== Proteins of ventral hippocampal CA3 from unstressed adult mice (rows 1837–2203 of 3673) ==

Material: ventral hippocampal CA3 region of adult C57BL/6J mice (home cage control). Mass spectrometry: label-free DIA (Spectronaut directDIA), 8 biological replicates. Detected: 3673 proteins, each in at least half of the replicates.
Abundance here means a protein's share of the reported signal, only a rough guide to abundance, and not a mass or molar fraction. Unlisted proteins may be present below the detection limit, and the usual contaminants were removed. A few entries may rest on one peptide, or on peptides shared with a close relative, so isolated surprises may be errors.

- Exoc1, Exocyst complex component 1 [Q8R3S6]	53 ppm
- Purg, Purine-rich element-binding protein gamma [Q8R4E6]	53 ppm
- Gapvd1, GTPase-activating protein and VPS9 domain-containing protein 1 [Q6PAR5]	53 ppm
- Txndc5, Thioredoxin domain-containing protein 5 [Q91W90]	53 ppm
- Dnaja4, DnaJ homolog subfamily A member 4 [Q9JMC3]	53 ppm
- Slc38a3, Sodium-coupled neutral amino acid transporter 3 [Q9DCP2]	53 ppm
- Cdc42bpb, Serine/threonine-protein kinase MRCK beta [Q7TT50]	53 ppm
- Nsmf, NMDA receptor synaptonuclear signaling and neuronal migration factor [Q99NF2]	53 ppm
- Mrpl12, Large ribosomal subunit protein bL12m [Q9DB15]	53 ppm
- Trio, Triple functional domain protein [Q0KL02]	53 ppm
- Eif4a3, Eukaryotic initiation factor 4A-III [Q91VC3]	52 ppm
- U2af2, Splicing factor U2AF 65 kDa subunit [P26369]	52 ppm
- Dnajc11, DnaJ homolog subfamily C member 11 [Q5U458]	52 ppm
- Nadk2, NAD kinase 2, mitochondrial [Q8C5H8]	52 ppm
- Stoml2, Stomatin-like protein 2, mitochondrial [Q99JB2]	52 ppm
- G6pdx, Glucose-6-phosphate 1-dehydrogenase X [Q00612]	52 ppm
- Gria3, Glutamate receptor 3 [Q9Z2W9]	52 ppm
- Ftl1, Ferritin light chain 1 [P29391]	52 ppm
- Katnal1, Katanin p60 ATPase-containing subunit A-like 1 [Q8K0T4]	52 ppm
- Sypl1, Synaptophysin-like protein 1 [O09117]	52 ppm
- Clasp1, CLIP-associating protein 1 [Q80TV8]	52 ppm
- Cpne1, Copine-1 [Q8C166]	52 ppm
- Sh3glb1, Endophilin-B1 [Q9JK48]	52 ppm
- Trim46, Tripartite motif-containing protein 46 [Q7TNM2]	51 ppm
- Kalrn, Kalirin [A2CG49]	51 ppm
- Ide, Insulin-degrading enzyme [Q9JHR7]	51 ppm
- Cbs, Cystathionine beta-synthase [Q91WT9]	51 ppm
- Kcnj10, ATP-sensitive inward rectifier potassium channel 10 [Q9JM63]	51 ppm
- Larp1, La-related protein 1 [Q6ZQ58]	51 ppm
- Atat1, Alpha-tubulin N-acetyltransferase 1 [Q8K341]	51 ppm
- Rab9a, Ras-related protein Rab-9A [Q9R0M6]	51 ppm
- Dazap1, DAZ-associated protein 1 [Q9JII5]	51 ppm
- Plcg1, 1-phosphatidylinositol 4,5-bisphosphate phosphodiesterase gamma-1 [Q62077]	51 ppm
- Ncs1, Neuronal calcium sensor 1 [Q8BNY6]	51 ppm
- Arhgap44, Rho GTPase-activating protein 44 [Q5SSM3]	51 ppm
- Hmgcl, Hydroxymethylglutaryl-CoA lyase, mitochondrial [P38060]	51 ppm
- Stx6, Syntaxin-6 [Q9JKK1]	51 ppm
- Tagln2, Transgelin-2 [Q9WVA4]	51 ppm
- Elp3, Elongator complex protein 3 [Q9CZX0]	51 ppm
- Uba5, Ubiquitin-like modifier-activating enzyme 5 [Q8VE47]	51 ppm
- Adam10, Disintegrin and metalloproteinase domain-containing protein 10 [O35598]	51 ppm
- Crbn, Protein cereblon [Q8C7D2]	51 ppm
- Ube3a, Ubiquitin-protein ligase E3A [O08759]	50 ppm
- Diras1, GTP-binding protein Di-Ras1 [Q91Z61]	50 ppm
- Oga, Protein O-GlcNAcase [Q9EQQ9]	50 ppm
- Anxa3, Annexin A3 [O35639]	50 ppm
- Cyb5a, Cytochrome b5 [P56395]	50 ppm
- Stxbp5l, Syntaxin-binding protein 5-like [Q5DQR4]	50 ppm
- Csnk1d, Casein kinase I isoform delta [Q9DC28]	50 ppm
- Crkl, Crk-like protein [P47941]	50 ppm
- Atpaf1, ATP synthase mitochondrial F1 complex assembly factor 1 [Q811I0]	50 ppm
- Tfrc, Transferrin receptor protein 1 [Q62351]	50 ppm
- Nlgn2, Neuroligin-2 [Q69ZK9]	50 ppm
- Fubp1, Far upstream element-binding protein 1 [Q91WJ8]	50 ppm
- Slc4a10, Sodium-driven chloride bicarbonate exchanger [Q5DTL9]	50 ppm
- Prkaca, cAMP-dependent protein kinase catalytic subunit alpha [P05132]	50 ppm
- Rcan1, Calcipressin-1 [Q9JHG6]	50 ppm
- Asns, Asparagine synthetase [glutamine-hydrolyzing] [Q61024]	50 ppm
- Vps18, Vacuolar protein sorting-associated protein 18 homolog [Q8R307]	50 ppm
- Trappc6b, Trafficking protein particle complex subunit 6B [Q9D289]	50 ppm
- Tra2b, Transformer-2 protein homolog beta [P62996]	50 ppm
- Acsl3, Fatty acid CoA ligase Acsl3 [Q9CZW4]	50 ppm
- Vps50, Syndetin [Q8CI71]	50 ppm
- Tceal5, Transcription elongation factor A protein-like 5 [Q8CCT4]	50 ppm
- Grin2a, Glutamate receptor ionotropic, NMDA 2A [P35436]	50 ppm
- Arpin, Arpin [Q9D0A3]	49 ppm
- Cygb, Cytoglobin [Q9CX80]	49 ppm
- Prune1, Exopolyphosphatase PRUNE1 [Q8BIW1]	49 ppm
- Camsap3, Calmodulin-regulated spectrin-associated protein 3 [Q80VC9]	49 ppm
- Myo6, Unconventional myosin-VI [Q64331]	49 ppm
- Prnp, Major prion protein [P04925]	49 ppm
- Dhodh, Dihydroorotate dehydrogenase (quinone), mitochondrial [O35435]	49 ppm
- Rtn4ip1, NAD(P)H oxidoreductase RTN4IP1, mitochondrial [Q924D0]	49 ppm
- Pmpca, Mitochondrial-processing peptidase subunit alpha [Q9DC61]	49 ppm
- Glg1, Golgi apparatus protein 1 [Q61543]	49 ppm
- Ppp6c, Serine/threonine-protein phosphatase 6 catalytic subunit [Q9CQR6]	49 ppm
- Rnmt, mRNA cap guanine-N(7) methyltransferase [Q9D0L8]	49 ppm
- Grm7, Metabotropic glutamate receptor 7 [Q68ED2]	49 ppm
- Plbd2, Putative phospholipase B-like 2 [Q3TCN2]	49 ppm
- Ube2v2, Ubiquitin-conjugating enzyme E2 variant 2 [Q9D2M8]	49 ppm
- Atg3, Ubiquitin-like-conjugating enzyme ATG3 [Q9CPX6]	49 ppm
- Sar1a, Small COPII coat GTPase SAR1A [P36536]	49 ppm
- Hint3, Adenosine 5'-monophosphoramidase HINT3 [Q9CPS6]	49 ppm
- Dpp3, Dipeptidyl peptidase 3 [Q99KK7]	49 ppm
- Gfm1, Elongation factor G, mitochondrial [Q8K0D5]	49 ppm
- Cd99l2, CD99 antigen-like protein 2 [Q8BIF0]	49 ppm
- Anxa2, Annexin A2 [P07356]	49 ppm
- Agpat3, 1-acyl-sn-glycerol-3-phosphate acyltransferase gamma [Q9D517]	49 ppm
- Agfg2, Arf-GAP domain and FG repeat-containing protein 2 [Q80WC7]	49 ppm
- Txndc12, Thioredoxin domain-containing protein 12 [Q9CQU0]	48 ppm
- Map1lc3b, Microtubule-associated protein 1 light chain 3 beta [Q9CQV6]	48 ppm
- Gga1, ADP-ribosylation factor-binding protein GGA1 [Q8R0H9]	48 ppm
- Ppp6r2, Serine/threonine-protein phosphatase 6 regulatory subunit 2 [Q8R3Q2]	48 ppm
- Pfdn1, Prefoldin subunit 1 [Q9CWM4]	48 ppm
- Erc1, ELKS/Rab6-interacting/CAST family member 1 [Q99MI1]	48 ppm
- Micu1, Calcium uptake protein 1, mitochondrial [Q8VCX5]	48 ppm
- Ocrl, Inositol polyphosphate 5-phosphatase OCRL [Q6NVF0]	48 ppm
- Exoc4, Exocyst complex component 4 [O35382]	48 ppm
- Armc8, Armadillo repeat-containing protein 8 [Q9DBR3]	48 ppm
- Pgam2, Phosphoglycerate mutase 2 [O70250]	48 ppm
- Eri3, ERI1 exoribonuclease 3 [Q8C460]	48 ppm
- Slc25a1, Tricarboxylate transport protein, mitochondrial [Q8JZU2]	48 ppm
- Eif6, Eukaryotic translation initiation factor 6 [O55135]	48 ppm
- Brsk1, Serine/threonine-protein kinase BRSK1 [Q5RJI5]	47 ppm
- Pdxdc1, Pyridoxal-dependent decarboxylase domain-containing protein 1 [Q99K01]	47 ppm
- Sf1, Splicing factor 1 [Q64213]	47 ppm
- Ptgr2, Prostaglandin reductase 2 [Q8VDQ1]	47 ppm
- Pcdhga4, Protocadherin gamma-A4 [Q91XY4]	47 ppm
- Vps28, Vacuolar protein sorting-associated protein 28 homolog [Q9D1C8]	47 ppm
- Clvs1, Clavesin-1 [Q9D4C9]	47 ppm
- Ggps1, Geranylgeranyl pyrophosphate synthase [Q9WTN0]	47 ppm
- Rbm8a, RNA-binding protein 8A [Q9CWZ3]	47 ppm
- Exoc2, Exocyst complex component 2 [Q9D4H1]	47 ppm
- Tpd52l2, Tumor protein D54 [Q9CYZ2]	47 ppm
- Mras, Ras-related protein M-Ras [O08989]	47 ppm
- Eea1, Early endosome antigen 1 [Q8BL66]	47 ppm
- Pmm1, Phosphomannomutase 1 [O35621]	47 ppm
- Cnpy2, Protein canopy homolog 2 [Q9QXT0]	47 ppm
- Gabra1, Gamma-aminobutyric acid receptor subunit alpha-1 [P62812]	47 ppm
- Uggt1, UDP-glucose:glycoprotein glucosyltransferase 1 [Q6P5E4]	46 ppm
- Ptprg, Receptor-type tyrosine-protein phosphatase gamma [Q05909]	46 ppm
- Caprin1, Caprin-1 [Q60865]	46 ppm
- Wdr54, WD repeat-containing protein 54 [Q9R0D8]	46 ppm
- Ajm1, Apical junction component 1 homolog [A2AJA9]	46 ppm
- Syt2, Synaptotagmin-2 [P46097]	46 ppm
- Cacna1e, Voltage-dependent R-type calcium channel subunit alpha-1E [Q61290]	46 ppm
- Bzw1, eIF5-mimic protein 2 [Q9CQC6]	46 ppm
- Abhd14b, Putative protein-lysine deacylase ABHD14B [Q8VCR7]	46 ppm
- Srrm2, Serine/arginine repetitive matrix protein 2 [Q8BTI8]	46 ppm
- Nwd2, NACHT and WD repeat domain-containing protein 2 [Q6P5U7]	46 ppm
- Pdpk1, 3-phosphoinositide-dependent protein kinase 1 [Q9Z2A0]	46 ppm
- Pak3, Serine/threonine-protein kinase PAK 3 [Q61036]	46 ppm
- Ghitm, Growth hormone-inducible transmembrane protein [Q91VC9]	46 ppm
- Eif5, Eukaryotic translation initiation factor 5 [P59325]	46 ppm
- Gabrg2, Gamma-aminobutyric acid receptor subunit gamma-2 [P22723]	45 ppm
- Kiaa1549, UPF0606 protein KIAA1549 [Q68FD9]	45 ppm
- Capza1, F-actin-capping protein subunit alpha-1 [P47753]	45 ppm
- Usp7, Ubiquitin carboxyl-terminal hydrolase 7 [Q6A4J8]	45 ppm
- Chrm1, Muscarinic acetylcholine receptor M1 [P12657]	45 ppm
- Srgap2, SLIT-ROBO Rho GTPase-activating protein 2 [Q91Z67]	45 ppm
- Snrpe, Small nuclear ribonucleoprotein E [P62305]	45 ppm, seen in 5 of 8
- Tars3, Threonine--tRNA ligase 2, cytoplasmic [Q8BLY2]	45 ppm
- Rab12, Ras-related protein Rab-12 [P35283]	45 ppm
- Csnk1a1, Casein kinase I isoform alpha [Q8BK63]	45 ppm
- Hook3, Protein Hook homolog 3 [Q8BUK6]	45 ppm
- Strip1, Striatin-interacting protein 1 [Q8C079]	45 ppm
- Clic4, Chloride intracellular channel protein 4 [Q9QYB1]	45 ppm
- Nova1, RNA-binding protein Nova-1 [Q9JKN6]	45 ppm
- Mblac2, Acyl-coenzyme A thioesterase MBLAC2 [Q8BL86]	45 ppm
- Fam136a, Protein FAM136A [Q9CR98]	45 ppm
- Slk, STE20-like serine/threonine-protein kinase [O54988]	45 ppm
- Gripap1, GRIP1-associated protein 1 [Q8VD04]	45 ppm
- Plcl1, Inactive phospholipase C-like protein 1 [Q3USB7]	45 ppm
- Slc30a1, Proton-coupled zinc antiporter SLC30A1 [Q60738]	45 ppm
- Nat14, Probable N-acetyltransferase 14 [Q8BVG8]	45 ppm, seen in 7 of 8
- Stt3a, Dolichyl-diphosphooligosaccharide--protein glycosyltransferase subunit STT3A [P46978]	45 ppm
- Crtac1, Cartilage acidic protein 1 [Q8R555]	45 ppm
- Cul2, Cullin-2 [Q9D4H8]	45 ppm
- Rac3, Ras-related C3 botulinum toxin substrate 3 [P60764]	45 ppm
- Cuta, Protein CutA [Q9CQ89]	45 ppm, seen in 7 of 8
- Slc25a51, Mitochondrial nicotinamide adenine dinucleotide transporter SLC25A51 [Q5HZI9]	45 ppm
- Ptma, Prothymosin alpha [P26350]	45 ppm
- Uchl5, Ubiquitin carboxyl-terminal hydrolase isozyme L5 [Q9WUP7]	45 ppm
- Eif4g3, Eukaryotic translation initiation factor 4 gamma 3 [Q80XI3]	45 ppm
- Cdh2, Cadherin-2 [P15116]	44 ppm
- Sdc4, Syndecan-4 [O35988]	44 ppm
- Pfdn6, Prefoldin subunit 6 [Q03958]	44 ppm
- Naa15, N-alpha-acetyltransferase 15, NatA auxiliary subunit [Q80UM3]	44 ppm
- Tceal3, Transcription elongation factor A protein-like 3 [Q8R0A5]	44 ppm
- Ddah2, Putative hydrolase DDAH2 [Q99LD8]	44 ppm
- Fam171a2, Protein FAM171A2 [A2A699]	44 ppm
- Snap29, Synaptosomal-associated protein 29 [Q9ERB0]	44 ppm
- Arhgef9, Rho guanine nucleotide exchange factor 9 [Q3UTH8]	44 ppm
- Plppr2, Phospholipid phosphatase-related protein type 2 [Q8VCY8]	44 ppm
- Vps13c, Intermembrane lipid transfer protein VPS13C [Q8BX70]	44 ppm
- Nf1, Neurofibromin [Q04690]	44 ppm
- Pfdn5, Prefoldin subunit 5 [Q9WU28]	44 ppm
- Kifap3, Kinesin-associated protein 3 [P70188]	44 ppm
- Pgm3, Phosphoacetylglucosamine mutase [Q9CYR6]	44 ppm
- Prkacb, cAMP-dependent protein kinase catalytic subunit beta [P68181]	44 ppm
- Rnps1, RNA-binding protein with serine-rich domain 1 [Q99M28]	44 ppm
- Map2k2, Dual specificity mitogen-activated protein kinase kinase 2 [Q63932]	44 ppm
- Pcyox1l, Prenylcysteine oxidase 1-like [Q8C7K6]	44 ppm
- Kctd16, BTB/POZ domain-containing protein KCTD16 [Q5DTY9]	44 ppm
- Jpt1, Jupiter microtubule associated homolog 1 [P97825]	43 ppm
- Cers1, Ceramide synthase 1 [P27545]	43 ppm, seen in 7 of 8
- Kcnip4, Kv channel-interacting protein 4 [Q6PHZ8]	43 ppm, seen in 7 of 8
- Nras, GTPase NRas [P08556]	43 ppm, seen in 7 of 8
- Itsn1, Intersectin-1 [Q9Z0R4]	43 ppm
- Cpsf7, Cleavage and polyadenylation specificity factor subunit 7 [Q8BTV2]	43 ppm
- Grm3, Metabotropic glutamate receptor 3 [Q9QYS2]	43 ppm
- Bcas3, BCAS3 microtubule associated cell migration factor [Q8CCN5]	43 ppm
- Tm9sf3, Transmembrane 9 superfamily member 3 [Q9ET30]	43 ppm
- Ppp1r12a, Protein phosphatase 1 regulatory subunit 12A [Q9DBR7]	43 ppm
- Pitpnm2, Membrane-associated phosphatidylinositol transfer protein 2 [Q6ZPQ6]	43 ppm
- Lasp1, LIM and SH3 domain protein 1 [Q61792]	43 ppm
- Dhx15, ATP-dependent RNA helicase DHX15 [O35286]	43 ppm
- Pycr2, Pyrroline-5-carboxylate reductase 2 [Q922Q4]	43 ppm
- Abce1, ATP-binding cassette sub-family E member 1 [P61222]	43 ppm
- Fry, Protein furry homolog [E9Q8I9]	43 ppm
- Kyat3, Kynurenine--oxoglutarate transaminase 3 [Q71RI9]	43 ppm
- Ethe1, Persulfide dioxygenase ETHE1, mitochondrial [Q9DCM0]	43 ppm
- Apbb1, Amyloid beta precursor protein binding family B member 1 [Q9QXJ1]	43 ppm
- Coq9, Ubiquinone biosynthesis protein COQ9, mitochondrial [Q8K1Z0]	43 ppm
- Alyref, THO complex subunit 4 [O08583]	43 ppm
- Wdr45, WD repeat domain phosphoinositide-interacting protein 4 [Q91VM3]	43 ppm
- Col4a2, Collagen alpha-2(IV) chain [P08122]	43 ppm, seen in 7 of 8
- Rftn2, Raftlin-2 [Q8CHX7]	43 ppm
- Erp44, Endoplasmic reticulum resident protein 44 [Q9D1Q6]	43 ppm
- Sec13, Protein SEC13 homolog [Q9D1M0]	43 ppm
- Atp6v1g2, V-type proton ATPase subunit G 2 [Q9WTT4]	43 ppm
- Faim2, Protein lifeguard 2 [Q8K097]	42 ppm
- Cryz, Quinone oxidoreductase [P47199]	42 ppm
- Npc2, NPC intracellular cholesterol transporter 2 [Q9Z0J0]	42 ppm
- Pabpn1, Polyadenylate-binding protein 2 [Q8CCS6]	42 ppm, seen in 7 of 8
- Pptc7, Protein phosphatase PTC7 homolog [Q6NVE9]	42 ppm
- Tecr, Very-long-chain enoyl-CoA reductase [Q9CY27]	42 ppm
- Adcy5, Adenylate cyclase type 5 [P84309]	42 ppm
- Itpr1, Inositol 1,4,5-trisphosphate-gated calcium channel ITPR1 [P11881]	42 ppm
- Phpt1, 14 kDa phosphohistidine phosphatase [Q9DAK9]	42 ppm
- Htra1, Serine protease HTRA1 [Q9R118]	42 ppm
- Psip1, PC4 and SFRS1-interacting protein [Q99JF8]	42 ppm
- Lactb, Serine beta-lactamase-like protein LACTB, mitochondrial [Q9EP89]	42 ppm
- Dip2a, Disco-interacting protein 2 homolog A [Q8BWT5]	42 ppm
- Gpt, Alanine aminotransferase 1 [Q8QZR5]	42 ppm
- Nedd4, E3 ubiquitin-protein ligase NEDD4 [P46935]	42 ppm
- Asphd2, Aspartate beta-hydroxylase domain-containing protein 2 [Q80VP9]	42 ppm
- Serbp1, SERPINE1 mRNA-binding protein 1 [Q9CY58]	42 ppm
- Pithd1, PITH domain-containing protein 1 [Q8BWR2]	41 ppm
- Q8VE95, UPF0598 protein C8orf82 homolog	41 ppm
- Tpd52, Tumor protein D52 [Q62393]	41 ppm
- Emc1, ER membrane protein complex subunit 1 [Q8C7X2]	41 ppm
- Ubl4a, Ubiquitin-like protein 4A [P21126]	41 ppm
- Ttll12, Tubulin--tyrosine ligase-like protein 12 [Q3UDE2]	41 ppm
- Rmdn3, Regulator of microtubule dynamics protein 3 [Q3UJU9]	41 ppm
- Begain, Brain-enriched guanylate kinase-associated protein [Q68EF6]	41 ppm
- Dek, Protein DEK [Q7TNV0]	41 ppm, seen in 7 of 8
- Cacnb4, Voltage-dependent L-type calcium channel subunit beta-4 [Q8R0S4]	41 ppm
- Nudt9, ADP-ribose pyrophosphatase, mitochondrial [Q8BVU5]	41 ppm
- Ppm1f, Protein phosphatase 1F [Q8CGA0]	41 ppm
- Copg1, Coatomer subunit gamma-1 [Q9QZE5]	41 ppm
- Sort1, Sortilin [Q6PHU5]	41 ppm
- Klhl22, Kelch-like protein 22 [Q99JN2]	41 ppm
- Fbl, rRNA 2'-O-methyltransferase fibrillarin [P35550]	41 ppm
- Thnsl1, Threonine synthase-like 1 [Q8BH55]	41 ppm
- Gstm7, Glutathione S-transferase Mu 7 [Q80W21]	41 ppm
- Nell2, Protein kinase C-binding protein NELL2 [Q61220]	41 ppm
- Ubap2l, Ubiquitin-associated protein 2-like [Q80X50]	41 ppm
- Clptm1, Putative lipid scramblase CLPTM1 [Q8VBZ3]	41 ppm
- Prodh, Proline dehydrogenase 1, mitochondrial [Q9WU79]	41 ppm
- Pick1, PRKCA-binding protein [Q62083]	40 ppm
- Nmral1, NmrA-like family domain-containing protein 1 [Q8K2T1]	40 ppm
- Arhgef10, Rho guanine nucleotide exchange factor 10 [Q8C033]	40 ppm, seen in 7 of 8
- Arfgef1, Brefeldin A-inhibited guanine nucleotide-exchange protein 1 [G3X9K3]	40 ppm
- Hnrnpll, Heterogeneous nuclear ribonucleoprotein L-like [Q921F4]	40 ppm
- Dhrs4, Dehydrogenase/reductase SDR family member 4 [Q99LB2]	40 ppm
- Eif3k, Eukaryotic translation initiation factor 3 subunit K [Q9DBZ5]	40 ppm
- Snx5, Sorting nexin-5 [Q9D8U8]	40 ppm
- Eftud2, 116 kDa U5 small nuclear ribonucleoprotein component [O08810]	40 ppm
- Dmac2l, ATP synthase subunit s, mitochondrial [Q9CRA7]	40 ppm
- Eif2s2, Eukaryotic translation initiation factor 2 subunit 2 [Q99L45]	40 ppm
- Denr, Density-regulated protein [Q9CQJ6]	40 ppm
- Psma8, Proteasome subunit alpha type-8 [Q9CWH6]	40 ppm, seen in 6 of 8
- Vps33b, Vacuolar protein sorting-associated protein 33B [P59016]	40 ppm
- Ubfd1, Ubiquitin domain-containing protein UBFD1 [Q78JW9]	40 ppm
- Tmem43, Transmembrane protein 43 [Q9DBS1]	40 ppm, seen in 7 of 8
- Cpm, Carboxypeptidase M [Q80V42]	40 ppm
- Tsg101, Tumor susceptibility gene 101 protein [Q61187]	40 ppm
- C1qa, Complement C1q subcomponent subunit A [P98086]	40 ppm
- Gmppa, Mannose-1-phosphate guanylyltransferase regulatory subunit alpha [Q922H4]	40 ppm
- Aldh1a1, Aldehyde dehydrogenase 1A1 [P24549]	40 ppm
- Rbm39, RNA-binding protein 39 [Q8VH51]	40 ppm
- Atg7, Ubiquitin-like modifier-activating enzyme ATG7 [Q9D906]	40 ppm
- Rgs7bp, Regulator of G-protein signaling 7-binding protein [Q8BQP9]	40 ppm
- Ubr4, E3 ubiquitin-protein ligase UBR4 [A2AN08]	39 ppm
- Fbxo22, F-box only protein 22 [Q78JE5]	39 ppm
- Ptgr3, Prostaglandin reductase-3 [Q8BGC4]	39 ppm
- Frrs1l, DOMON domain-containing protein FRRS1L [B1AXV0]	39 ppm
- Ndufs6, NADH dehydrogenase [ubiquinone] iron-sulfur protein 6, mitochondrial [P52503]	39 ppm
- Vwa8, von Willebrand factor A domain-containing protein 8 [Q8CC88]	39 ppm
- Efnb3, Ephrin-B3 [O35393]	39 ppm
- Sf3a3, Splicing factor 3A subunit 3 [Q9D554]	39 ppm
- Srp68, Signal recognition particle subunit SRP68 [Q8BMA6]	39 ppm
- Chmp5, Charged multivesicular body protein 5 [Q9D7S9]	39 ppm
- Slc27a1, Long-chain fatty acid transport protein 1 [Q60714]	39 ppm
- Sgsm1, Small G protein signaling modulator 1 [Q8BPQ7]	39 ppm
- Copb1, Coatomer subunit beta [Q9JIF7]	39 ppm
- Cyth1, Cytohesin-1 [Q9QX11]	39 ppm, seen in 7 of 8
- Gga3, ADP-ribosylation factor-binding protein GGA3 [Q8BMI3]	39 ppm
- Lrrc8a, Volume-regulated anion channel subunit LRRC8A [Q80WG5]	39 ppm
- Syne2, Nesprin-2 [Q6ZWQ0]	39 ppm, seen in 5 of 8
- Atcay, Caytaxin [Q8BHE3]	39 ppm
- Mrps34, Small ribosomal subunit protein mS34 [Q9JIK9]	39 ppm
- Hcfc1, Host cell factor 1 [Q61191]	39 ppm
- Me2, NAD-dependent malic enzyme, mitochondrial [Q99KE1]	38 ppm
- Nrip3, Nuclear receptor-interacting protein 3 [Q9JJR9]	38 ppm
- Cops6, COP9 signalosome complex subunit 6 [O88545]	38 ppm
- Nop56, Nucleolar protein 56 [Q9D6Z1]	38 ppm
- Hcn1, Potassium/sodium hyperpolarization-activated cyclic nucleotide-gated channel 1 [O88704]	38 ppm
- Mtnd5, NADH-ubiquinone oxidoreductase chain 5 [P03921]	38 ppm
- Fkbp1b, Peptidyl-prolyl cis-trans isomerase FKBP1B [Q9Z2I2]	38 ppm
- Srpk2, SRSF protein kinase 2 [O54781]	38 ppm
- Pef1, Peflin [Q8BFY6]	38 ppm
- Tsfm, Elongation factor Ts, mitochondrial [Q9CZR8]	38 ppm
- Bckdhb, 2-oxoisovalerate dehydrogenase subunit beta, mitochondrial [Q6P3A8]	38 ppm
- Acbd3, Golgi resident protein GCP60 [Q8BMP6]	38 ppm
- Ildr2, Immunoglobulin-like domain-containing receptor 2 [B5TVM2]	38 ppm, seen in 7 of 8
- Cyld, Ubiquitin carboxyl-terminal hydrolase CYLD [Q80TQ2]	38 ppm
- Ncln, BOS complex subunit NCLN [Q8VCM8]	38 ppm
- Tra2a, Transformer-2 protein homolog alpha [Q6PFR5]	38 ppm
- Rbbp9, Serine hydrolase RBBP9 [O88851]	38 ppm
- Dnm2, Dynamin-2 [P39054]	38 ppm
- Cep170b, Centrosomal protein of 170 kDa protein B [Q80U49]	38 ppm
- Rap1gap, Rap1 GTPase-activating protein 1 [A2ALS5]	38 ppm
- Ipo4, Importin-4 [Q8VI75]	37 ppm
- Gaa, Lysosomal alpha-glucosidase [P70699]	37 ppm
- Reep2, Receptor expression-enhancing protein 2 [Q8VCD6]	37 ppm
- S1pr1, Sphingosine 1-phosphate receptor 1 [O08530]	37 ppm
- Cbx3, Chromobox protein homolog 3 [P23198]	37 ppm
- Gde1, Glycerophosphodiester phosphodiesterase 1 [Q9JL56]	37 ppm
- Synj2bp, Synaptojanin-2-binding protein [Q9D6K5]	37 ppm
- Elp1, Elongator complex protein 1 [Q7TT37]	37 ppm
- Letmd1, LETM1 domain-containing protein 1 [Q924L1]	37 ppm
- Dgkq, Diacylglycerol kinase theta [Q6P5E8]	37 ppm
- Gstz1, Maleylacetoacetate isomerase [Q9WVL0]	37 ppm
- Sarnp, SAP domain-containing ribonucleoprotein [Q9D1J3]	37 ppm
- Ncstn, Nicastrin [P57716]	37 ppm, seen in 7 of 8
- Qars1, Glutamine--tRNA ligase [Q8BML9]	37 ppm
- Nme3, Nucleoside diphosphate kinase 3 [Q9WV85]	37 ppm
- Fuom, Fucose mutarotase [Q8R2K1]	37 ppm
- Sart3, Spliceosome associated factor 3, U4/U6 recycling protein [Q9JLI8]	37 ppm
- Pik3r4, Phosphoinositide 3-kinase regulatory subunit 4 [Q8VD65]	37 ppm
- Wipi2, WD repeat domain phosphoinositide-interacting protein 2 [Q80W47]	37 ppm
- Folh1, Glutamate carboxypeptidase 2 [O35409]	37 ppm
- Hnrnpf, Heterogeneous nuclear ribonucleoprotein F [Q9Z2X1]	37 ppm
- Kcnc1, Voltage-gated potassium channel KCNC1 [P15388]	37 ppm, seen in 7 of 8
- Tnfaip8l3, Tumor necrosis factor alpha-induced protein 8-like protein 3 [Q3TBL6]	37 ppm
- Hip1r, Huntingtin-interacting protein 1-related protein [Q9JKY5]	37 ppm
- Clip1, CAP-Gly domain-containing linker protein 1 [Q922J3]	37 ppm
- Cryzl1, Quinone oxidoreductase-like protein 1 [Q921W4]	37 ppm
- Mmab, Corrinoid adenosyltransferase MMAB [Q9D273]	37 ppm
- Arl8a, ADP-ribosylation factor-like protein 8A [Q8VEH3]	37 ppm
- Gnpda1, Glucosamine-6-phosphate deaminase 1 [O88958]	37 ppm
- Ric8a, Chaperone Ric-8A [Q3TIR3]	37 ppm
- Sdcbp, Syntenin-1 [O08992]	37 ppm
- Vps33a, Vacuolar protein sorting-associated protein 33A [Q9D2N9]	37 ppm
- Abracl, Costars family protein ABRACL [Q4KML4]	36 ppm
- Rabgap1, Rab GTPase-activating protein 1 [A2AWA9]	36 ppm
- Aldh18a1, Delta-1-pyrroline-5-carboxylate synthase [Q9Z110]	36 ppm
- Vps52, Vacuolar protein sorting-associated protein 52 homolog [Q8C754]	36 ppm
- Zfr, Zinc finger RNA-binding protein [O88532]	36 ppm
- Map7d2, MAP7 domain-containing protein 2 [A2AG50]	36 ppm
- Reep5, Receptor expression-enhancing protein 5 [Q60870]	36 ppm
- Idi1, Isopentenyl-diphosphate Delta-isomerase 1 [P58044]	36 ppm
- Cox6a1, Cytochrome c oxidase subunit 6A1, mitochondrial [P43024]	36 ppm, seen in 5 of 8
- Dctn6, Dynactin subunit 6 [Q9WUB4]	36 ppm
- Lsm12, Protein LSM12 [Q9D0R8]	36 ppm
- Olfm1, Noelin [O88998]	36 ppm
- Lamtor1, Ragulator complex protein LAMTOR1 [Q9CQ22]	36 ppm
- Wdfy3, WD repeat and FYVE domain-containing protein 3 [Q6VNB8]	36 ppm
- Dmwd, Dystrophia myotonica WD repeat-containing protein [Q08274]	36 ppm
- Akt1s1, Proline-rich AKT1 substrate 1 [Q9D1F4]	36 ppm
- Agpat4, 1-acyl-sn-glycerol-3-phosphate acyltransferase delta [Q8K4X7]	36 ppm
- Creld1, Protein disulfide isomerase Creld1 [Q91XD7]	36 ppm
- Ptpre, Receptor-type tyrosine-protein phosphatase epsilon [P49446]	36 ppm
- Gmpr2, GMP reductase 2 [Q99L27]	36 ppm
- Pdpr, Pyruvate dehydrogenase phosphatase regulatory subunit, mitochondrial [Q7TSQ8]	36 ppm